# SCO3721 – carbonic anhydrase, Streptomyces coelicolor

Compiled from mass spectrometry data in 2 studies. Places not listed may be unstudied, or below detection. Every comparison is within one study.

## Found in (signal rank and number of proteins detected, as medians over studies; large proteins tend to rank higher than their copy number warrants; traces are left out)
- cultured cells; rank 520 of 1900 (2 studies, 420 to 630)

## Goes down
- strain 2H1I vs wild type — Streptomyces coelicolor colonies grown on SFM agar — 5.1x (n=3)
- strain 9H1A vs wild type — Streptomyces coelicolor colonies grown on SFM agar — 7.1x (n=3)